Title: Rattus norvegicus Ndufb9 (NADH dehydrogenase [ubiquinone] 1 beta subcomplex subunit 9)

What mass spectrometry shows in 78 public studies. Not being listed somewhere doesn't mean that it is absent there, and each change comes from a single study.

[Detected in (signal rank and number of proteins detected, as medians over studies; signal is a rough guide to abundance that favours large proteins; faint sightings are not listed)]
left ventricle  no. 250 of 5400 (1 study)
cerebellar white matter  no. 240 of 4900 (1 study)
heart left ventricle  no. 240 of 3300 (5 studies, 170 to 1000)
cerebellum molecular layer  no. 320 of 5100 (1 study)
atrial cardiomyocytes  no. 310 of 4400 (1 study)
right ventricle  no. 370 of 5300 (1 study)
nucleus accumbens  no. 430 of 5900 (2 studies, 390 to 470)
heart  no. 270 of 2100 (8 studies, middle half 220 to 430)
cerebral cortex  no. 370 of 3900 (1 study)
medial prefrontal cortex  no. 480 of 4500 (1 study)
kidney  no. 540 of 5100 (3 studies, 520 to 620)
right atrium  no. 630 of 5700 (1 study)
left atrium  no. 650 of 5600 (1 study)
submandibular gland  no. 590 of 4700 (1 study)
plantaris muscle  no. 320 of 1100 (1 study)
neocortex  no. 610 of 3300 (1 study)
skeletal muscle  no. 640 of 3400 (1 study)
bone marrow mesenchymal stromal cells  no. 980 of 7300 (1 study)
brain  no. 670 of 3300 (5 studies, 290 to 2200)
cardiomyocytes  no. 850 of 4000 (3 studies, 360 to 2100)
primary hepatocytes  no. 630 of 2200 (1 study)
hippocampus  no. 900 of 4200 (10 studies, middle half 560 to 1100)
INS-1E cells  no. 1400 of 10000 (1 study)
tibialis anterior muscle  no. 380 of 640 (1 study)
cortical neurons  no. 1000 of 4700 (1 study)
medial amygdala  no. 1100 of 4500 (1 study)
spermatocytes  no. 1200 of 4300 (1 study)
cardiomyocyte-neuron co-culture  no. 920 of 2500 (1 study)
oligodendrocyte precursor cells  no. 1100 of 3400 (1 study)
liver  no. 1100 of 3500 (7 studies, 760 to 1500)
primitive heart tube  no. 1600 of 7100 (1 study)
Sertoli cells  no. 1300 of 4400 (1 study)
cochlea  no. 880 of 2000 (1 study)
spermatids  no. 1300 of 4200 (1 study)
biotube graft  no. 800 of 1600 (1 study)
colon  no. 870 of 1800 (1 study)
testis  no. 1400 of 4400 (2 studies, 1000 to 1700)
spinal dorsal horn  no. 890 of 1700 (1 study)
frontal cortex  no. 1700 of 5800 (2 studies, 880 to 2400)
trigeminal ganglion  no. 1600 of 4800 (1 study)
ovary  no. 1200 of 2400 (1 study)
heart primordium  no. 2400 of 7200 (1 study)
INS-1 cells  no. 2100 of 5000 (1 study)
thymus  no. 2000 of 3800 (1 study)
R28 cells  no. 2200 of 4200 (1 study)
RCS cells  no. 1900 of 3400 (1 study)
PC12 cells  no. 2100 of 3600 (1 study)
lung  no. 2700 of 5100 (1 study)
neurointermediate lobe of pituitary  no. 3300 of 7400 (2 studies, 3100 to 3600)
cultured neuronal cells  no. 3200 of 6300 (1 study)

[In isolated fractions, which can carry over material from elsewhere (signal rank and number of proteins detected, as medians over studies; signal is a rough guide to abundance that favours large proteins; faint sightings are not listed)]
heart, mitochondria  no. 88 of 790 (1 study)
right ventricle, mitochondria  no. 220 of 2500 (1 study)
INS-1E cells, nucleus  no. 600 of 9300 (1 study)
striatum, membranes  no. 480 of 2400 (1 study)
hippocampus, synaptosomes  no. 630 of 2100 (1 study)
hippocampus, synaptoneurosomes  no. 860 of 3800 (1 study)
INS-1E cells, membranes  no. 1400 of 9300 (1 study)
liver, microsomes  no. 1100 of 5400 (1 study)
L6 myoblasts, membranes  no. 1600 of 6200 (1 study)
frontal cortex, synaptosomes  no. 1800 of 6700 (1 study)

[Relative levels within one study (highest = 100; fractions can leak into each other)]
left ventricle 100, right ventricle 50, left atrium 22, right atrium 16
kidney 100, skeletal muscle 58, testis 17, lung 8
brain 100, kidney 87, liver 46, testis 37
fractions of INS-1E cells: nucleus 100, whole 23, membranes 19

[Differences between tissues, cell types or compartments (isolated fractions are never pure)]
brain vs liver [Rattus norvegicus]: 2.1x higher (n=3)
cardiac fibroblasts vs cardiomyocytes [Rattus norvegicus]: 7.6x lower (n=3)
nucleus vs total lysate [Rattus norvegicus INS-1E cells]: 4.2x higher (n=3)
kidney vs liver [Rattus norvegicus]: 1.8x higher (n=3)
left atrium vs left ventricle [heart tissue of rats]: 4.5x lower (n=3)
lung vs kidney [Rattus norvegicus]: 13x lower (n=4)
right atrium vs right ventricle [heart tissue of rats]: 2.7x lower (n=3)
leg muscle vs kidney [Rattus norvegicus]: 1.5x lower (n=4)
testis vs kidney [Rattus norvegicus]: 5.5x lower (n=4)